# Protein content of the visual cortex of an intact adult male Brown Norway rat (rows 1–382 of 1914)

The visual cortex was dissected from a young adult male Brown Norway rat with intact testes. Intact males like this one served as the reference group in a study of how surgical removal of the testes (orchiectomy), a model of androgen deprivation, alters the visual cortex. The whole tissue was dissolved in urea and digested, and proteins were measured by label-free spectral counting.

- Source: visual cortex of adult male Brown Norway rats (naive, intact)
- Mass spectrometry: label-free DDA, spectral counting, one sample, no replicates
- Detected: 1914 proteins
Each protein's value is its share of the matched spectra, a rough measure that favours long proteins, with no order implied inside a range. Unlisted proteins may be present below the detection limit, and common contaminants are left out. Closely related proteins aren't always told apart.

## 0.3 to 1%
Gene	Protein id	Name
Aco2	Q9ER34	Aconitate hydratase, mitochondrial
Actb	P60711	Actin, cytoplasmic 1
Aldoa	P05065	Fructose-bisphosphate aldolase A
Atp5f1a	P15999	ATP synthase F(1) complex subunit alpha, mitochondrial
Atp5f1b	P10719	ATP synthase F(1) complex catalytic subunit beta, mitochondrial
Bsn	O88778	Protein bassoon
Ckb	P07335	Creatine kinase B-type
Cltc	P11442	Clathrin heavy chain 1
Dnm1	P21575	Dynamin-1
Dpysl2	P47942	Dihydropyrimidinase-related protein 2
Eno1	P04764	Alpha-enolase
Gapdh	P04797	Glyceraldehyde-3-phosphate dehydrogenase
Gfap	P47819	Glial fibrillary acidic protein
Hsp90aa1	P82995	Heat shock protein HSP 90-alpha
Hspa8	P63018	Heat shock cognate 71 kDa protein
Hspd1	P63039	60 kDa heat shock protein, mitochondrial
Map1a	P34926	Microtubule-associated protein 1A
Map1b	P15205	Microtubule-associated protein 1B
Map2	P15146	Microtubule-associated protein 2
Map6	Q63560	Microtubule-associated protein 6
Nefm	P12839	Neurofilament medium polypeptide
Pacsin1	Q9Z0W5	Protein kinase C and casein kinase substrate in neurons protein 1
Pkm	P11980	Pyruvate kinase PKM
Sptan1	P16086	Spectrin alpha chain, non-erythrocytic 1
Sptbn1	A6JQC5	Spectrin beta chain
Syn1	P09951	Synapsin-1
Tuba1a	P68370	Tubulin alpha-1A chain
Tubb2a	P85108	Tubulin beta-2A chain

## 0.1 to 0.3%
Gene	Accession	Name
A0ABK0LJR0	A0ABK0LJR0	Pyruvate dehydrogenase E1 component subunit alpha
A1i3	P14046	Alpha-1-inhibitor 3
A1m	Q63041	Alpha-1-macroglobulin
Aak1	P0C1X8	AP2-associated protein kinase 1
Acat1	P17764	Acetyl-CoA acetyltransferase, mitochondrial
Actn1	Q9Z1P2	Alpha-actinin-1
Actn4	Q9QXQ0	Alpha-actinin-4
Add2	Q05764	Beta-adducin
Akr1a1	P51635	Aldo-keto reductase family 1 member A1
Aldoc	P09117	Fructose-bisphosphate aldolase C
Amph	O08838	Amphiphysin
Ank2	F1M5N3	Ankyrin 2
Ap2a2	P18484	AP-2 complex subunit alpha-2
Ap2b1	P62944	AP-2 complex subunit beta
Apoa1	P04639	Apolipoprotein A-I
Apoe	P02650	Apolipoprotein E
Atp1a3	P06687	Sodium/potassium-transporting ATPase subunit alpha-3
Atp5f1c	P35435	ATP synthase F(1) complex subunit gamma, mitochondrial
Atp6v0d1	F7FFW7	ATPase H+ transporting V0 subunit D1
Atp6v1a	A0A1W2Q641	V-type proton ATPase catalytic subunit A
Atp6v1b2	P62815	V-type proton ATPase subunit B, brain isoform
Atp6v1g2	F7EMR7	V-type proton ATPase subunit G
Baiap2	Q6GMN2	BAR/IMD domain-containing adapter protein 2
Basp1	Q05175	Brain acid soluble protein 1
Bcan	P55068	Brevican core protein
Bin1	O08839	Myc box-dependent-interacting protein 1
C3	P01026	Complement C3
C4h2orf81	A0ABK0LN67	Dynactin subunit 1
Calm1	P0DP29	Calmodulin-1
Calr	P18418	Calreticulin
Camk2a	P11275	Calcium/calmodulin-dependent protein kinase type II subunit alpha
Camk2b	P08413	Calcium/calmodulin-dependent protein kinase type II subunit beta
Cap1	Q08163	Adenylyl cyclase-associated protein 1
Cct2	Q5XIM9	T-complex protein 1 subunit beta
Cct3	Q6P502	T-complex protein 1 subunit gamma
Cct5	Q68FQ0	T-complex protein 1 subunit epsilon
Cct6a	F7ELS2	T-complex protein 1 subunit zeta
Cct8	D4ACB8	T-complex protein 1 subunit theta
Cfl1	P45592	Cofilin-1
Ckmt1	P25809	Creatine kinase U-type, mitochondrial
Cltb	P08082	Clathrin light chain B
Cnp	P13233	2',3'-cyclic-nucleotide 3'-phosphodiesterase
Cntn1	Q63198	Contactin-1
Coro1a	Q91ZN1	Coronin-1A
Cplx1	P63041	Complexin-1
Crmp1	Q62950	Dihydropyrimidinase-related protein 1
Cttn	Q66HL2	Src substrate cortactin
Dbn1	Q07266	Drebrin
Dctn2	Q6AYH5	Dynactin subunit 2
Dld	Q6P6R2	Dihydrolipoyl dehydrogenase, mitochondrial
Dlg3	Q62936	Disks large homolog 3
Dpysl3	Q62952	Dihydropyrimidinase-related protein 3
Dpysl4	Q62951	Dihydropyrimidinase-related protein 4
Dpysl5	Q9JHU0	Dihydropyrimidinase-related protein 5
Eef1a2	P62632	Elongation factor 1-alpha 2
Eif4b	Q5RKG9	Eukaryotic translation initiation factor 4B
Eno2	P07323	Gamma-enolase
ENSRNOG00000062895	A0A8I5ZNK4	Purine rich element binding protein B
Epb41l3	A6KF70	Erythrocyte membrane protein band 4.1-like 3
Erc2	Q8K3M6	ERC protein 2
Etl4	A0A8I6GEH8	Enhancer trap locus 4
Ezr	P31977	Ezrin
Fh	P14408	Fumarate hydratase, mitochondrial
Gap43	P07936	Neuromodulin
Gda	Q9WTT6	Guanine deaminase
Gdi1	P50398	Rab GDP dissociation inhibitor alpha
Glud1	P10860	Glutamate dehydrogenase 1, mitochondrial
Glul	P09606	Glutamine synthetase
Gnb1	P54311	Guanine nucleotide-binding protein G(I)/G(S)/G(T) subunit beta-1
Got1	P13221	Aspartate aminotransferase, cytoplasmic
Got2	P00507	Aspartate aminotransferase, mitochondrial
Gpi	Q6P6V0	Glucose-6-phosphate isomerase
Gsn	Q68FP1	Gelsolin
Gstm1	P04905	Glutathione S-transferase Mu 1
Hnrnpa2b1	A7VJC2	Heterogeneous nuclear ribonucleoproteins A2/B1
Hnrnpa3	Q6URK4	Heterogeneous nuclear ribonucleoprotein A3
Hnrnpk	P61980	Heterogeneous nuclear ribonucleoprotein K
Hnrnpl	F1LQ48	Heterogeneous nuclear ribonucleoprotein L
Hnrnpm	Q62826	Heterogeneous nuclear ribonucleoprotein M
Hnrnpu	Q6IMY8	Heterogeneous nuclear ribonucleoprotein U
Homer1	Q9Z214	Homer protein homolog 1
Hpx	P20059	Hemopexin
Hsp90ab1	P34058	Heat shock protein HSP 90-beta
Hsp90b1	Q66HD0	Endoplasmin
Hspa12a	A0A8I6A691	Heat shock 70 kDa protein 12A
Hspa4	O88600	Heat shock 70 kDa protein 4
Hspa5	P06761	Endoplasmic reticulum chaperone BiP
Hspa9	P48721	Stress-70 protein, mitochondrial
Hspe1	P26772	10 kDa heat shock protein, mitochondrial
Idh1	P41562	Isocitrate dehydrogenase [NADP] cytoplasmic
Idh3a	Q99NA5	Isocitrate dehydrogenase [NAD] subunit alpha, mitochondrial
Idh3B	Q68FX0	Isocitrate dehydrogenase [NAD] subunit beta, mitochondrial
Ina	P23565	Alpha-internexin
Lasp1	Q99MZ8	LIM and SH3 domain protein 1
Lmna	P48679	Prelamin-A/C
Lmnb1	P70615	Lamin-B1
Mapt	P19332	Microtubule-associated protein tau
Matr3	P43244	Matrin-3
Mbp	P02688	Myelin basic protein
Mdh1	O88989	Malate dehydrogenase, cytoplasmic
Mdh2	P04636	Malate dehydrogenase, mitochondrial
Mpp2	D3ZAA9	MAGUK p55 subfamily member 2
Myh10	Q9JLT0	Myosin-10
Napb	P85969	Beta-soluble NSF attachment protein
Napg	A6IXL2	Gamma-soluble NSF attachment protein
Ncam1	P13596	Neural cell adhesion molecule 1
Ncan	P55067	Neurocan core protein
Ncl	P13383	Nucleolin
Ndufa10	Q561S0	NADH dehydrogenase [ubiquinone] 1 alpha subcomplex subunit 10, mitochondrial
Ndufs1	Q66HF1	NADH-ubiquinone oxidoreductase 75 kDa subunit, mitochondrial
Ndufs3	D3ZG43	NADH dehydrogenase [ubiquinone] iron-sulfur protein 3, mitochondrial
Ndufv1	A0A8I6ALF5	NADH dehydrogenase [ubiquinone] flavoprotein 1, mitochondrial
Ndufv2	P19234	NADH dehydrogenase [ubiquinone] flavoprotein 2, mitochondrial
Nefh	P16884	Neurofilament heavy polypeptide
Nefl	P19527	Neurofilament light polypeptide
Nherf1	Q9JJ19	Na(+)/H(+) exchange regulatory cofactor NHE-RF1
Nono	Q5FVM4	Non-POU domain-containing octamer-binding protein
Nrcam	P97686	Neuronal cell adhesion molecule
Nsf	Q9QUL6	Vesicle-fusing ATPase
Nsfl1c	O35987	NSFL1 cofactor p47
Nucb1	Q63083	Nucleobindin-1
Ogdh	Q5XI78	2-oxoglutarate dehydrogenase complex component E1
Oxct1	B2GV06	Succinyl-CoA:3-ketoacid coenzyme A transferase 1, mitochondrial
Oxr1	Q4V8B0	Oxidation resistance protein 1
Pak1	P35465	Serine/threonine-protein kinase PAK 1
Park7	O88767	Parkinson disease protein 7 homolog
Pc	P52873	Pyruvate carboxylase, mitochondrial
Pclo	Q9JKS6	Protein piccolo
Pcmt1	P22062	Protein-L-isoaspartate(D-aspartate) O-methyltransferase
Pdhb	P49432	Pyruvate dehydrogenase E1 component subunit beta, mitochondrial
Pdia3	P11598	Protein disulfide-isomerase A3
Pebp1	P31044	Phosphatidylethanolamine-binding protein 1
Pfkp	P47860	ATP-dependent 6-phosphofructokinase, platelet type
Pgam1	P25113	Phosphoglycerate mutase 1
Pgk1	P16617	Phosphoglycerate kinase 1
Phf24	A0A8I6GMB9	PHD finger protein 24
Plcb1	P10687	1-phosphatidylinositol 4,5-bisphosphate phosphodiesterase beta-1
Ppia	P10111	Peptidyl-prolyl cis-trans isomerase A
Ppp1r7	Q5HZV9	Protein phosphatase 1 regulatory subunit 7
Ppp1r9b	O35274	Neurabin-2
Ppp2r1a	A0ABK0LN53	Protein phosphatase 2 scaffold subunit A alpha
Ppp3ca	P63329	Protein phosphatase 3 catalytic subunit alpha
Prdx6	O35244	Peroxiredoxin-6
Prkar2b	P12369	cAMP-dependent protein kinase type II-beta regulatory subunit
Pygb	P53534	Glycogen phosphorylase, brain form
rCG_33456	A6HEK4	Annexin
Rph3a	P47709	Rabphilin-3A
Sdha	Q920L2	Succinate dehydrogenase [ubiquinone] flavoprotein subunit, mitochondrial
Sept5	A6JSF1	Septin
Sept7	A6JYB7	Septin
Septin11	B3GNI6	Septin-11
Sfpq	A0ABZ3NND6	Splicing factor proline and glutamine rich
Sh3gl2	O35179	Endophilin-A1
Sh3glb2	Q5PPJ9	Endophilin-B2
Snap25	P60881	Synaptosomal-associated protein 25
Snca	P37377	Alpha-synuclein
Sncb	Q63754	Beta-synuclein
Sod1	P07632	Superoxide dismutase [Cu-Zn]
Sptbn2	Q9QWN8	Spectrin beta chain, non-erythrocytic 2
Srcin1	Q9QXY2	SRC kinase signaling inhibitor 1
Stip1	O35814	Stress-induced-phosphoprotein 1
Stmn1	P13668	Stathmin
Stxbp1	P61765	Syntaxin-binding protein 1
Syn2	Q63537	Synapsin-2
Syngap1	Q9QUH6	Ras/Rap GTPase-activating protein SynGAP
Synj1	Q62910	Synaptojanin-1
Tceal6	M0RBL8	Transcription elongation factor A like 3
Tkt	P50137	Transketolase
Tmod2	P70566	Tropomodulin-2
Tnr	Q05546	Tenascin-R
Tpi1	P48500	Triosephosphate isomerase
Tpm1	P04692	Tropomyosin alpha-1 chain
Tpm3	Q63610	Tropomyosin alpha-3 chain
Tppp	D3ZQL7	Tubulin polymerization-promoting protein
Tubb3	Q4QRB4	Tubulin beta-3 chain
Tubb4a	A6KQR9	Tubulin beta chain
Tufm	P85834	Elongation factor Tu, mitochondrial
Uba1	Q5U300	Ubiquitin-like modifier-activating enzyme 1
Uchl1	Q00981	Ubiquitin carboxyl-terminal hydrolase isozyme L1
Uqcrc1	Q68FY0	Cytochrome b-c1 complex subunit 1, mitochondrial
Usp5	A6ILL7	Ubiquitin carboxyl-terminal hydrolase
Vcp	P46462	Transitional endoplasmic reticulum ATPase
Vim	P31000	Vimentin
Vsnl1	P62762	Visinin-like protein 1
Wdr1	Q5RKI0	WD repeat-containing protein 1
Ywhae	P62260	14-3-3 protein epsilon
Ywhag	P61983	14-3-3 protein gamma
Ywhah	P68511	14-3-3 protein eta
Ywhaz	P63102	14-3-3 protein zeta/delta

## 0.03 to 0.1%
Gene	Protein id	Name
Aars1	P50475	Alanine--tRNA ligase, cytoplasmic
Abat	P50554	4-aminobutyrate aminotransferase, mitochondrial
Abi1	Q9QZM5	Abl interactor 1
Acot7	Q64559	Cytosolic acyl coenzyme A thioester hydrolase
Actr3	Q4V7C7	Actin-related protein 3
Acy1a	Q6AYS7	Aminoacylase-1A
Add1	Q63028	Alpha-adducin
Add3	Q62847	Gamma-adducin
Ahcyl1	B5DFN2	S-adenosylhomocysteine hydrolase-like protein 1
Ak1	P39069	Adenylate kinase isoenzyme 1
Akr1b1	P07943	Aldo-keto reductase family 1 member B1
Aldh2	P11884	Aldehyde dehydrogenase, mitochondrial
Aldh5a1	P51650	Succinate-semialdehyde dehydrogenase, mitochondrial
Aldh6a1	Q02253	Methylmalonate-semialdehyde/malonate-semialdehyde dehydrogenase [acylating], mitochondrial
Anxa3	P14669	Annexin A3
Ap2a1	A0A8I6A4J2	AP-2 complex subunit alpha
Ap2m1	P84092	AP-2 complex subunit mu
Arfgap1	Q62848	ADP-ribosylation factor GTPase-activating protein 1
Arhgdia	Q5XI73	Rho GDP-dissociation inhibitor 1
Atp5po	Q06647	ATP synthase peripheral stalk subunit OSCP, mitochondrial
Atp6v1e1	Q6PCU2	V-type proton ATPase subunit E 1
Atp6v1f	P50408	V-type proton ATPase subunit F
Cap2	P52481	Adenylyl cyclase-associated protein 2
Caskin1	Q8VHK2	Caskin-1
Celf2	Q792H5	CUGBP Elav-like family member 2
Clip2	O55156	CAP-Gly domain-containing linker protein 2
Clta	P08081	Clathrin light chain A
Clu	P05371	Clusterin
Cmpk1	Q4KM73	UMP-CMP kinase
Cndp2	Q6Q0N1	Cytosolic non-specific dipeptidase
Cpne6	A6KH05	Copine-6
Crk	Q63768	Adapter molecule crk
Crym	Q9QYU4	Ketimine reductase mu-crystallin
Cycs	P62898	Cytochrome c, somatic
Dbi	P11030	Acyl-CoA-binding protein
Dbnl	Q9JHL4	Drebrin-like protein
Ddah1	O08557	N(G),N(G)-dimethylarginine dimethylaminohydrolase 1
Ddx1	Q641Y8	ATP-dependent RNA helicase DDX1
Ddx5	A0A8I6G4Y3	Probable ATP-dependent RNA helicase DDX5
Dlat	P08461	Dihydrolipoyllysine-residue acetyltransferase component of pyruvate dehydrogenase complex, mitochondrial
Dlg1	Q62696	Disks large homolog 1
Dlg2	Q63622	Disks large homolog 2
Dmtn	A0A8I6AT61	Dematin actin binding protein
Dnajc6	A0A8I6AMT9	Auxilin
Dnm1l	O35303	Dynamin-1-like protein
Eef1a1	P62630	Elongation factor 1-alpha 1
Eef1g	Q68FR6	Elongation factor 1-gamma
Eef2	P05197	Elongation factor 2
Efhd2	Q4FZY0	EF-hand domain-containing protein D2
ENSRNOG00000066901	A0A8I6A2W1	Histone H2B
Epb41l1	Q9WTP0	Band 4.1-like protein 1
Eps15l1	A0A8I6A726	Epidermal growth factor receptor substrate 15-like 1
Erp29	P52555	Endoplasmic reticulum resident protein 29
Fabp5	P55053	Fatty acid-binding protein 5
Fahd2a	B2RYW9	Oxaloacetate tautomerase Fahd2a, mitochondrial
Fscn1	P85845	Fascin
G3bp2	A0ABK0L449	G3BP stress granule assembly factor 2
G6pdx	P05370	Glucose-6-phosphate 1-dehydrogenase
Gas7	O55148	Growth arrest-specific protein 7
Gls	P13264	Glutaminase kidney isoform, mitochondrial
Gnao1	P59215	Guanine nucleotide-binding protein G(o) subunit alpha
Gnb5	P62882	Guanine nucleotide-binding protein subunit beta-5
Gprin1	A0A8I6AJM0	G protein-regulated inducer of neurite outgrowth 1
Grb2	P62994	Growth factor receptor-bound protein 2
Gstm7	P08009	Glutathione S-transferase Mu 7
Gstp1	P04906	Glutathione S-transferase P
H4c2	P62804	Histone H4
Hapln1	P03994	Hyaluronan and proteoglycan link protein 1
Hibadh	P29266	3-hydroxyisobutyrate dehydrogenase, mitochondrial
Hk1	P05708	Hexokinase-1
Hmgb1	P63159	High mobility group protein B1
Hnrnpd	Q9JJ54	Heterogeneous nuclear ribonucleoprotein D0
Hnrnph2	Q6AY09	Heterogeneous nuclear ribonucleoprotein H2
Hnrnpul2	A6HZV0	Heterogeneous nuclear ribonucleoprotein U-like protein 2
Hsph1	Q66HA8	Heat shock protein 105 kDa
Hyou1	Q63617	Hypoxia up-regulated protein 1
Idh2	P56574	Isocitrate dehydrogenase [NADP], mitochondrial
Idh3g	P41565	Isocitrate dehydrogenase [NAD] subunit gamma 1, mitochondrial
Immt	Q3KR86	MICOS complex subunit Mic60
Klc1	P37285	Kinesin light chain 1
L1cam	Q05695	Neural cell adhesion molecule L1
Ldha	P04642	L-lactate dehydrogenase A chain
Ldhb	P42123	L-lactate dehydrogenase B chain
LOC367586	Q5M7V3	LOC367586 protein
Map2k1	Q01986	Dual specificity mitogen-activated protein kinase kinase 1
Mapre1	Q66HR2	Microtubule-associated protein RP/EB family member 1
Mapre3	Q5XIT1	Microtubule-associated protein RP/EB family member 3
Myef2	A0A0G2K402	Myelin expression factor 2
Nans	A0A8I6GKW3	N-acetylneuraminate-9-phosphate synthase
Nap1l4	Q5U2Z3	Nucleosome assembly protein 1-like 4
Napa	P54921	Alpha-soluble NSF attachment protein
Ndrg2	Q8VBU2	Protein NDRG2
Nfasc	P97685	Neurofascin
Nme2	P19804	Nucleoside diphosphate kinase B
Npepps	F1M9V7	Aminopeptidase
Npm1	P13084	Nucleophosmin
Nptn	P97546	Neuroplastin
Ogdhl	D3ZQD3	2-oxoglutarate dehydrogenase-like, mitochondrial
Ogt	P56558	UDP-N-acetylglucosamine--peptide N-acetylglucosaminyltransferase 110 kDa subunit
Otub1	B2RYG6	Ubiquitin thioesterase OTUB1
P4hb	P04785	Protein disulfide-isomerase
P56571	P56571	ES1 protein homolog, mitochondrial
Pabpc1	Q9EPH8	Polyadenylate-binding protein 1
Pafah1b1	P63004	Platelet-activating factor acetylhydrolase IB subunit alpha
Pdxk	O35331	Pyridoxal kinase
Pfkm	P47858	ATP-dependent 6-phosphofructokinase, muscle type
Phactr1	P62024	Phosphatase and actin regulator 1
Phb1	P67779	Prohibitin 1
Plec	P30427	Plectin
Pnp	P85973	Purine nucleoside phosphorylase
Ppp1ca	P62138	Serine/threonine-protein phosphatase PP1-alpha catalytic subunit
Ppp1r9a	O35867	Neurabin-1
Prdx1	Q63716	Peroxiredoxin-1
Prdx5	Q9R063	Peroxiredoxin-5, mitochondrial
Prkar2a	P12368	cAMP-dependent protein kinase type II-alpha regulatory subunit
Psat1	A6I0H4	Phosphoserine aminotransferase
Psd3	A0A8I5Y8H6	Pleckstrin and Sec7 domain containing 3
Psma1	P18420	Proteasome subunit alpha type-1
Psmc3	Q63569	26S proteasome regulatory subunit 6A
Psmc4	Q63570	26S proteasome regulatory subunit 6B
Psmc6	A6KDZ6	26S proteasome regulatory subunit 10B
Psmd2	Q4FZT9	26S proteasome non-ATPase regulatory subunit 2
Pspc1	Q4KLH4	Paraspeckle component 1
Ptprz1	Q62656	Receptor-type tyrosine-protein phosphatase zeta
Qdpr	P11348	Dihydropteridine reductase
rCG_49429	A6J305	RCG49429
Rcn2	Q62703	Reticulocalbin-2
Rps7	P62083	Small ribosomal subunit protein eS7
Rtcb	Q6AYT3	RNA-splicing ligase RtcB homolog
Rtn4	Q9JK11	Reticulon-4
Rufy3	Q5FVJ0	Protein RUFY3
Safb	O88453	Scaffold attachment factor B1
Sept9	B2GVB4	Septin-9
Septin2	Q91Y81	Septin-2
Septin3	Q9WU34	Neuronal-specific septin-3
Septin4	A0A096MJN4	Septin-4
Septin6	A0A8I6AA08	Septin
Serpina1	P17475	Alpha-1-antiproteinase
Sgip1	P0DJJ3	SH3-containing GRB2-like protein 3-interacting protein 1
Sh3gl1	O35964	Endophilin-A2
Shank2	Q9QX74	SH3 and multiple ankyrin repeat domains protein 2
Shank3	Q9JLU4	SH3 and multiple ankyrin repeat domains protein 3
Skp1	Q6PEC4	S-phase kinase-associated protein 1
Snap91	Q05140	Clathrin coat assembly protein AP180
Sod2	P07895	Superoxide dismutase [Mn], mitochondrial
Sorbs2	O35413	Sorbin and SH3 domain-containing protein 2
Sparcl1	P24054	SPARC-like protein 1
Srsf1	A0A8I6GMR8	Serine/arginine-rich splicing factor 1
Stub1	A6HD62	E3 ubiquitin-protein ligase CHIP
Stx1a	P32851	Syntaxin-1A
Sub1	Q63396	Activated RNA polymerase II transcriptional coactivator p15
Synpo	Q9Z327	Synaptopodin
Syt1	P21707	Synaptotagmin-1
Tagln3	P37805	Transgelin-3
Thop1	P24155	Thimet oligopeptidase
Tom1l2	A0A8I5ZP70	Target of myb1 like 2 membrane trafficking protein
Tpd52	A0ABK0LBP7	Tumor protein D52
Tuba4a	Q5XIF6	Tubulin alpha-4A chain
Tubb5	P69897	Tubulin beta-5 chain
Txnl1	Q920J4	Thioredoxin-like protein 1
Uqcrb	K3W4V0	Cytochrome b-c1 complex subunit 7
Uqcrc2	P32551	Cytochrome b-c1 complex subunit 2, mitochondrial
Vcan	Q9ERB4	Versican core protein
Vgf	P20156	Neurosecretory protein VGF
Ywhab	P35213	14-3-3 protein beta/alpha

Cytoskeletal and neuronal proteins lead the list, including non-erythrocytic spectrin, tubulins, MAP2, neurofilaments, synapsin-1 and the presynaptic scaffold bassoon, alongside creatine kinase B, glycolytic enzymes and mitochondrial ATP synthase. GFAP ranks high, reflecting the astrocytes of cortical tissue. Values are each protein's share of all spectra counted in the sample, not absolute amounts.